== HMGB7 High mobility group B protein 7, Arabidopsis thaliana ==

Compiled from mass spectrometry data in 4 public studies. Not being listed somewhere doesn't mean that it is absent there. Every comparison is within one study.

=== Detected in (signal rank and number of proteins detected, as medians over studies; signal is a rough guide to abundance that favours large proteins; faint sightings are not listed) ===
- whole plant: rank 3400 of 10000 (1 study)

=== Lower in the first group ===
- 24 h white light vs 0 h (etiolated), in whole seedlings of Arabidopsis thaliana Col-0 grown 3 days in the dark: 1.8x (n=3)
- lon1-1 mutant vs wild type Col-0, in 8-day-old dark-grown seedlings of Arabidopsis thaliana: 2.2x (n=3)
- carbon starvation vs control with carbon, in atg7 knockout, in Arabidopsis thaliana plants: quantified only in atg7 control (n=4)